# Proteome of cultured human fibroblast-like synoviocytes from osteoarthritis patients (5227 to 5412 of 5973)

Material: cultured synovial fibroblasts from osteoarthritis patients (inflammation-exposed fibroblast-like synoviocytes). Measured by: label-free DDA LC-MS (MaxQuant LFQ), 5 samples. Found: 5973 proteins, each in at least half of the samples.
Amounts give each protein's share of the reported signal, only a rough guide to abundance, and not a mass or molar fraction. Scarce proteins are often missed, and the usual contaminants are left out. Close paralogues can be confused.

| Rank | Symbol | Protein | Amount (ppm) | Detected in |
| --- | --- | --- | --- | --- |
| 5227 | FAM20B | Glycosaminoglycan xylosylkinase | 2.5 | 5/5 |
| 5228 | RAB30 | Ras-related protein Rab-30 | 2.5 | 5/5 |
| 5229 | RAB7B | Ras-related protein Rab-7b | 2.5 | 4/5 |
| 5230 | STC2 | Stanniocalcin-2 | 2.5 | 4/5 |
| 5231 | INTS4 | Integrator complex subunit 4 | 2.5 | 5/5 |
| 5232 | MED16 | Mediator of RNA polymerase II transcription subunit 16 | 2.5 | 4/5 |
| 5233 | SH2B1 | SH2B adapter protein 1 | 2.5 | 4/5 |
| 5234 | CHLSN | Protein cholesin | 2.5 | 5/5 |
| 5235 | GALNT10 | Polypeptide N-acetylgalactosaminyltransferase 10 | 2.5 | 5/5 |
| 5236 | CPE | Carboxypeptidase E | 2.5 | 4/5 |
| 5237 | HYPK | Huntingtin-interacting protein K | 2.5 | 5/5 |
| 5238 | MDN1 | Midasin | 2.5 | 5/5 |
| 5239 | EMG1 | Ribosomal RNA small subunit methyltransferase NEP1 | 2.5 | 3/5 |
| 5240 | CHD3 | Chromodomain-helicase-DNA-binding protein 3 | 2.5 | 5/5 |
| 5241 | HIRIP3 | HIRA-interacting protein 3 | 2.5 | 4/5 |
| 5242 | CAND2 | Cullin-associated NEDD8-dissociated protein 2 | 2.5 | 5/5 |
| 5243 | IMP3 | U3 small nucleolar ribonucleoprotein protein IMP3 | 2.5 | 5/5 |
| 5244 | ATF7 | Cyclic AMP-dependent transcription factor ATF-7 | 2.5 | 5/5 |
| 5245 | POLR3D | DNA-directed RNA polymerase III subunit RPC4 | 2.5 | 5/5 |
| 5246 | CTU2 | Cytoplasmic tRNA 2-thiolation protein 2 | 2.5 | 4/5 |
| 5247 | FBXO22 | F-box only protein 22 | 2.5 | 5/5 |
| 5248 | CHCHD1 | Small ribosomal subunit protein mS37 | 2.5 | 5/5 |
| 5249 | DMAC2L | ATP synthase subunit s, mitochondrial | 2.5 | 4/5 |
| 5250 | IGSF8 | Immunoglobulin superfamily member 8 | 2.4 | 4/5 |
| 5251 | KIF23 | Kinesin-like protein KIF23 | 2.4 | 3/5 |
| 5252 | WDR75 | WD repeat-containing protein 75 | 2.4 | 5/5 |
| 5253 | MRPL22 | Large ribosomal subunit protein uL22m | 2.4 | 5/5 |
| 5254 | MOCOS | Molybdenum cofactor sulfurase | 2.4 | 5/5 |
| 5255 | PDE6D | Retinal rod rhodopsin-sensitive cGMP 3',5'-cyclic phosphodiesterase subunit delta | 2.4 | 5/5 |
| 5256 | NHLRC3 | NHL repeat-containing protein 3 | 2.4 | 3/5 |
| 5257 | SELENOI | Ethanolaminephosphotransferase 1 | 2.4 | 4/5 |
| 5258 | FABP4 | Fatty acid-binding protein, adipocyte | 2.4 | 3/5 |
| 5259 | GTF2E1 | General transcription factor IIE subunit 1 | 2.4 | 5/5 |
| 5260 | NINJ1 | Ninjurin-1 | 2.4 | 5/5 |
| 5261 | POLE3 | DNA polymerase epsilon subunit 3 | 2.4 | 4/5 |
| 5262 | PF4/PF4V1 | Platelet factor 4 | 2.4 | 4/5 |
| 5263 | POLR2D | DNA-directed RNA polymerase II subunit RPB4 | 2.4 | 5/5 |
| 5264 | MMP24OS | Protein MMP24OS | 2.4 | 4/5 |
| 5265 | CDC26 | Anaphase-promoting complex subunit CDC26 | 2.4 | 5/5 |
| 5266 | TRMT1 | tRNA (guanine(26)-N(2))-dimethyltransferase | 2.4 | 4/5 |
| 5267 | SRFBP1 | Serum response factor-binding protein 1 | 2.4 | 3/5 |
| 5268 | TMEM63B | Mechanosensitive cation channel TMEM63B | 2.4 | 3/5 |
| 5269 | KYAT1 | Kynurenine--oxoglutarate transaminase 1 | 2.4 | 5/5 |
| 5270 | HLTF | Helicase-like transcription factor | 2.4 | 4/5 |
| 5271 | FADS3 | Fatty acid desaturase 3 | 2.4 | 4/5 |
| 5272 | PLEKHA2 | Pleckstrin homology domain-containing family A member 2 | 2.4 | 4/5 |
| 5273 | MRM3 | rRNA methyltransferase 3, mitochondrial | 2.4 | 3/5 |
| 5274 | PRCC | Proline-rich protein PRCC | 2.4 | 3/5 |
| 5275 | VANGL1 | Vang-like protein 1 | 2.4 | 4/5 |
| 5276 | PDRG1 | p53 and DNA damage-regulated protein 1 | 2.4 | 5/5 |
| 5277 | PTEN | Phosphatidylinositol 3,4,5-trisphosphate 3-phosphatase and dual-specificity protein phosphatase PTEN | 2.4 | 5/5 |
| 5278 | MAGI1 | Membrane-associated guanylate kinase, WW and PDZ domain-containing protein 1 | 2.3 | 5/5 |
| 5279 | ISY1 | Pre-mRNA-splicing factor ISY1 homolog | 2.3 | 4/5 |
| 5280 | OBSL1 | Obscurin-like protein 1 | 2.3 | 5/5 |
| 5281 | JMJD6 | Bifunctional arginine demethylase and lysyl-hydroxylase JMJD6 | 2.3 | 5/5 |
| 5282 | UBAP1 | Ubiquitin-associated protein 1 | 2.3 | 3/5 |
| 5283 | DHDDS | Dehydrodolichyl diphosphate synthase complex subunit DHDDS | 2.3 | 5/5 |
| 5284 | DDHD1 | Phospholipase DDHD1 | 2.3 | 5/5 |
| 5285 | LDHD | Probable D-lactate dehydrogenase, mitochondrial | 2.3 | 4/5 |
| 5286 | GNPAT | Dihydroxyacetone phosphate acyltransferase | 2.3 | 5/5 |
| 5287 | ERF | ETS domain-containing transcription factor ERF | 2.3 | 5/5 |
| 5288 | PVR | Poliovirus receptor | 2.3 | 4/5 |
| 5289 | GNG10 | Guanine nucleotide-binding protein G(I)/G(S)/G(O) subunit gamma-10 | 2.3 | 3/5 |
| 5290 | LYRM4 | LYR motif-containing protein 4 | 2.3 | 5/5 |
| 5291 | BCR | Breakpoint cluster region protein | 2.3 | 4/5 |
| 5292 | EXOSC2 | Exosome complex component RRP4 | 2.3 | 5/5 |
| 5293 | PRAG1 | Inactive tyrosine-protein kinase PRAG1 | 2.3 | 4/5 |
| 5294 | TMEM201 | Transmembrane protein 201 | 2.3 | 5/5 |
| 5295 | NOTCH1 | Neurogenic locus notch homolog protein 1 | 2.3 | 3/5 |
| 5296 | SCAF1 | Splicing factor, arginine/serine-rich 19 | 2.3 | 5/5 |
| 5297 | IFIT2 | Interferon-induced protein with tetratricopeptide repeats 2 | 2.3 | 5/5 |
| 5298 | RIOK3 | Serine/threonine-protein kinase RIO3 | 2.3 | 3/5 |
| 5299 | LRRK2 | Leucine-rich repeat serine/threonine-protein kinase 2 | 2.3 | 5/5 |
| 5300 | UXT | Protein UXT | 2.3 | 4/5 |
| 5301 | SUPT4H1 | Transcription elongation factor SPT4 | 2.3 | 3/5 |
| 5302 | SPG7 | Mitochondrial inner membrane m-AAA protease component paraplegin | 2.3 | 5/5 |
| 5303 | ADAMTS1 | A disintegrin and metalloproteinase with thrombospondin motifs 1 | 2.3 | 5/5 |
| 5304 | RB1 | Retinoblastoma-associated protein | 2.3 | 4/5 |
| 5305 | AKAP1 | A-kinase anchor protein 1, mitochondrial | 2.3 | 5/5 |
| 5306 | BOD1 | Biorientation of chromosomes in cell division protein 1 | 2.3 | 5/5 |
| 5307 | MBP | Myelin basic protein | 2.3 | 4/5 |
| 5308 | F8A1 | 40-kDa huntingtin-associated protein | 2.3 | 4/5 |
| 5309 | BLOC1S5 | Biogenesis of lysosome-related organelles complex 1 subunit 5 | 2.3 | 5/5 |
| 5310 | LRP11 | Low-density lipoprotein receptor-related protein 11 | 2.3 | 4/5 |
| 5311 | CIZ1 | Cip1-interacting zinc finger protein | 2.3 | 3/5 |
| 5312 | MTMR12 | Myotubularin-related protein 12 | 2.3 | 4/5 |
| 5313 | CCDC86 | Coiled-coil domain-containing protein 86 | 2.3 | 5/5 |
| 5314 | ARL6 | ADP-ribosylation factor-like protein 6 | 2.3 | 5/5 |
| 5315 | PTPN2 | Tyrosine-protein phosphatase non-receptor type 2 | 2.3 | 5/5 |
| 5316 | GNL3L | Guanine nucleotide-binding protein-like 3-like protein | 2.3 | 5/5 |
| 5317 | RETREG2 | Reticulophagy regulator 2 | 2.3 | 5/5 |
| 5318 | TSEN15 | tRNA-splicing endonuclease subunit Sen15 | 2.3 | 5/5 |
| 5319 | SLC2A3/SLC2A14 | Solute carrier family 2, facilitated glucose transporter member 3 | 2.3 | 4/5 |
| 5320 | RRP15 | RRP15-like protein | 2.3 | 5/5 |
| 5321 | RRP8 | Ribosomal RNA-processing protein 8 | 2.3 | 4/5 |
| 5322 | COQ8A | Atypical kinase COQ8A, mitochondrial | 2.3 | 5/5 |
| 5323 | UHRF2 | E3 ubiquitin-protein ligase UHRF2 | 2.3 | 5/5 |
| 5324 | YRDC | Threonylcarbamoyl-AMP synthase | 2.3 | 5/5 |
| 5325 | RPS6KA4 | Ribosomal protein S6 kinase alpha-4 | 2.3 | 5/5 |
| 5326 | CALB2 | Calretinin | 2.3 | 5/5 |
| 5327 | COPRS | Coordinator of PRMT5 and differentiation stimulator | 2.3 | 5/5 |
| 5328 | KIF4A | Chromosome-associated kinesin KIF4A | 2.3 | 5/5 |
| 5329 | LSP1 | Lymphocyte-specific protein 1 | 2.3 | 5/5 |
| 5330 | GTPBP6 | Putative GTP-binding protein 6 | 2.3 | 4/5 |
| 5331 | OPA3 | Optic atrophy 3 protein | 2.3 | 5/5 |
| 5332 | MED24 | Mediator of RNA polymerase II transcription subunit 24 | 2.2 | 4/5 |
| 5333 | TRIM16 | Tripartite motif-containing protein 16 | 2.2 | 5/5 |
| 5334 | INPP5K | Inositol polyphosphate 5-phosphatase K | 2.2 | 5/5 |
| 5335 | RFT1 | Man(5)GlcNAc(2)-PP-dolichol translocation protein RFT1 | 2.2 | 4/5 |
| 5336 | ZNF622 | Cytoplasmic 60S subunit biogenesis factor ZNF622 | 2.2 | 5/5 |
| 5337 | ELP2 | Elongator complex protein 2 | 2.2 | 4/5 |
| 5338 | FBXL20 | F-box/LRR-repeat protein 20 | 2.2 | 5/5 |
| 5339 | GTF3C4 | General transcription factor 3C polypeptide 4 | 2.2 | 3/5 |
| 5340 | PHC3 | Polyhomeotic-like protein 3 | 2.2 | 3/5 |
| 5341 | GXYLT1 | Glucoside xylosyltransferase 1 | 2.2 | 5/5 |
| 5342 | USP13 | Ubiquitin carboxyl-terminal hydrolase 13 | 2.2 | 4/5 |
| 5343 | SESN2 | Sestrin-2 | 2.2 | 5/5 |
| 5344 | CMC2 | COX assembly mitochondrial protein 2 homolog | 2.2 | 4/5 |
| 5345 | CLUH | Clustered mitochondria protein homolog | 2.2 | 5/5 |
| 5346 | TOP2A | DNA topoisomerase 2-alpha | 2.2 | 4/5 |
| 5347 | AP4B1 | AP-4 complex subunit beta-1 | 2.2 | 5/5 |
| 5348 | MAP4K3 | Mitogen-activated protein kinase kinase kinase kinase 3 | 2.2 | 5/5 |
| 5349 | TRAF6 | TNF receptor-associated factor 6 | 2.2 | 5/5 |
| 5350 | UBASH3B | Ubiquitin-associated and SH3 domain-containing protein B | 2.2 | 3/5 |
| 5351 | HEATR6 | HEAT repeat-containing protein 6 | 2.2 | 5/5 |
| 5352 | ISCA2 | Iron-sulfur cluster assembly 2 homolog, mitochondrial | 2.2 | 5/5 |
| 5353 | TSEN34 | tRNA-splicing endonuclease subunit Sen34 | 2.2 | 3/5 |
| 5354 | B4GAT1 | Beta-1,4-glucuronyltransferase 1 | 2.2 | 4/5 |
| 5355 | ZBTB7A | Zinc finger and BTB domain-containing protein 7A | 2.2 | 4/5 |
| 5356 | TWSG1 | Twisted gastrulation protein homolog 1 | 2.2 | 5/5 |
| 5357 | B3GAT3 | Galactosylgalactosylxylosylprotein 3-beta-glucuronosyltransferase 3 | 2.2 | 5/5 |
| 5358 | WDR74 | WD repeat-containing protein 74 | 2.2 | 5/5 |
| 5359 | PPP3CC | Serine/threonine-protein phosphatase 2B catalytic subunit gamma isoform | 2.2 | 4/5 |
| 5360 | ADGRA2 | Adhesion G protein-coupled receptor A2 | 2.2 | 5/5 |
| 5361 | XRCC4 | DNA repair protein XRCC4 | 2.2 | 5/5 |
| 5362 | TMEM47 | Transmembrane protein 47 | 2.2 | 5/5 |
| 5363 | L2HGDH | L-2-hydroxyglutarate dehydrogenase, mitochondrial | 2.2 | 3/5 |
| 5364 | ITGA4 | Integrin alpha-4 | 2.1 | 5/5 |
| 5365 | CWC22 | Pre-mRNA-splicing factor CWC22 homolog | 2.1 | 5/5 |
| 5366 | HSD11B1 | 11-beta-hydroxysteroid dehydrogenase 1 | 2.1 | 5/5 |
| 5367 | LTV1 | Protein LTV1 homolog | 2.1 | 3/5 |
| 5368 | MTFMT | Methionyl-tRNA formyltransferase, mitochondrial | 2.1 | 3/5 |
| 5369 | IPO13 | Importin-13 | 2.1 | 5/5 |
| 5370 | SEC11C | Signal peptidase complex catalytic subunit SEC11C | 2.1 | 5/5 |
| 5371 | RUNX2 | Runt-related transcription factor 2 | 2.1 | 3/5 |
| 5372 | ATRN | Attractin | 2.1 | 3/5 |
| 5373 | COA7 | Cytochrome c oxidase assembly factor 7 | 2.1 | 4/5 |
| 5374 | PHKA2 | Phosphorylase b kinase regulatory subunit alpha, liver isoform | 2.1 | 4/5 |
| 5375 | DUS2 | tRNA-dihydrouridine(20) synthase [NAD(P)+]-like | 2.1 | 5/5 |
| 5376 | NSUN4 | 5-cytosine rRNA methyltransferase NSUN4 | 2.1 | 5/5 |
| 5377 | GDAP2 | Ganglioside-induced differentiation-associated protein 2 | 2.1 | 5/5 |
| 5378 | EVA1A | Protein eva-1 homolog A | 2.1 | 5/5 |
| 5379 | ZFP91 | E3 ubiquitin-protein ligase ZFP91 | 2.1 | 5/5 |
| 5380 | BBX | HMG box transcription factor BBX | 2.1 | 4/5 |
| 5381 | ACTR5 | Actin-related protein 5 | 2.1 | 4/5 |
| 5382 | KCTD10 | BTB/POZ domain-containing adapter for CUL3-mediated RhoA degradation protein 3 | 2.1 | 5/5 |
| 5383 | DSTYK | Dual serine/threonine and tyrosine protein kinase | 2.1 | 3/5 |
| 5384 | KDM4A | Lysine-specific demethylase 4A | 2.1 | 4/5 |
| 5385 | QPRT | Nicotinate-nucleotide pyrophosphorylase [carboxylating] | 2.1 | 5/5 |
| 5386 | LENG9 | Leukocyte receptor cluster member 9 | 2.1 | 4/5 |
| 5387 | TUSC3 | Dolichyl-diphosphooligosaccharide--protein glycosyltransferase subunit TUSC3 | 2.1 | 3/5 |
| 5388 | KDM1A | Lysine-specific histone demethylase 1A | 2.1 | 3/5 |
| 5389 | NFATC1 | Nuclear factor of activated T-cells, cytoplasmic 1 | 2 | 5/5 |
| 5390 | RNF41 | E3 ubiquitin-protein ligase NRDP1 | 2 | 5/5 |
| 5391 | MRPL51 | Large ribosomal subunit protein mL51 | 2 | 5/5 |
| 5392 | FTSJ1 | tRNA (cytidine(32)/guanosine(34)-2'-O)-methyltransferase | 2 | 5/5 |
| 5393 | MAP3K7 | Mitogen-activated protein kinase kinase kinase 7 | 2 | 3/5 |
| 5394 | MBNL2 | Muscleblind-like protein 2 | 2 | 5/5 |
| 5395 | C1orf122 | Uncharacterized protein C1orf122 | 2 | 5/5 |
| 5396 | ABL1 | Tyrosine-protein kinase ABL1 | 2 | 4/5 |
| 5397 | PYURF | Protein preY, mitochondrial | 2 | 5/5 |
| 5398 | NATD1 | Protein NATD1 | 2 | 4/5 |
| 5399 | TMCO3 | Transmembrane and coiled-coil domain-containing protein 3 | 2 | 5/5 |
| 5400 | PUM2 | Pumilio homolog 2 | 2 | 5/5 |
| 5401 | DPH5 | Diphthine methyl ester synthase | 2 | 4/5 |
| 5402 | MRPL32 | Large ribosomal subunit protein bL32m | 2 | 4/5 |
| 5403 | DDX60 | Probable ATP-dependent RNA helicase DDX60 | 2 | 4/5 |
| 5404 | ITPK1 | Inositol-tetrakisphosphate 1-kinase | 2 | 4/5 |
| 5405 | TOR2A | Torsin-2A | 2 | 5/5 |
| 5406 | SUSD5 | Sushi domain-containing protein 5 | 2 | 5/5 |
| 5407 | SLC25A16 | Solute carrier family 25 member 16 | 2 | 4/5 |
| 5408 | RB1CC1 | RB1-inducible coiled-coil protein 1 | 2 | 4/5 |
| 5409 | NR2F2/NR2F1 | COUP transcription factor 2 | 2 | 4/5 |
| 5410 | RBKS | Ribokinase | 2 | 4/5 |
| 5411 | IFT22 | Intraflagellar transport protein 22 homolog | 2 | 3/5 |
| 5412 | YY1 | Transcriptional repressor protein YY1 | 2 | 5/5 |